Title: gshB (Glutathione synthetase), Escherichia coli

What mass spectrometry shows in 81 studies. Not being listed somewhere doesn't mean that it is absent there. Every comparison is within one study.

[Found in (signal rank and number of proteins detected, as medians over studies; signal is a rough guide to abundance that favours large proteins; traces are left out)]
  cultured cells (Escherichia coli with Piromyces finnis): rank 360 of 1600 (1 study)
  cultured cells (Escherichia coli with Escherichia virus T7): rank 560 of 2700 (1 study)
  cultured cells (Escherichia coli with Eggerthella lenta): rank 400 of 1300 (1 study)
  bdelloplasts (Escherichia coli with Bdellovibrio bacteriovorus): rank 320 of 670 (1 study)
  cultured cells: rank 520 of 1700 (69 studies, middle half 380 to 660)
  cultured cells (Escherichia coli with Escherichia phage hildybeyeler): rank 710 of 2400 (1 study)
  biofilm: rank 930 of 2100 (2 studies, 670 to 1200)
  adhered cells: rank 680 of 1000 (1 study)
  biofilm (Proteus mirabilis with Escherichia coli): rank 1900 of 5300 (1 study)
  biofilm (Proteus mirabilis with Escherichia coli with Enterococcus faecalis): rank 2200 of 5700 (1 study)
  SNU-C5 cells (Homo sapiens with Escherichia coli): rank 6100 of 9100 (1 study)

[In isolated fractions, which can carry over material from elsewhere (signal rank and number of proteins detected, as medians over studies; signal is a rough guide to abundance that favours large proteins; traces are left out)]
  cultured cells, 50S ribosomal particles: rank 170 of 860 (1 study)
  cultured cells, soluble high molecular weight fraction: rank 370 of 1800 (1 study)
  cultured cells, soluble fraction: rank 440 of 2100 (1 study)
  cultured cells, insoluble fraction: rank 540 of 2100 (1 study)

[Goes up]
  Escherichia coli ATCC 25922 grown to early stationary phase in Mueller-Hinton broth; nitroxoline-resistant mutant M1 vs wild type: 3.4x (n=4)
  Escherichia coli ATCC 25922 grown to early stationary phase in Mueller-Hinton broth; nitroxoline-resistant mutant M7 vs wild type: 2.4x (n=4)
  Escherichia coli ATCC 25922 grown to early stationary phase in Mueller-Hinton broth; nitroxoline-resistant mutant M10 vs wild type: 4.8x (n=4)
  Escherichia coli K-12 MG1655 cultures in minimal medium; 0.95 mM glyphosate added at 4 h (acute) vs vehicle control: 1.9x (n=3)
  human SNU-C5 colorectal cancer cells; EPEC-0 infection (2 h) vs uninfected: 4.3x (n=2)
  human SNU-C5 colorectal cancer cells; EPEC-1 infection (2 h) vs uninfected: 16x (n=2)
  human SNU-C5 colorectal cancer cells; EPEC-2 infection (2 h) vs uninfected: 11x (n=2)
  human SNU-C5 colorectal cancer cells; EPEC-1 TirAA infection (2 h) vs uninfected: 19x (n=2)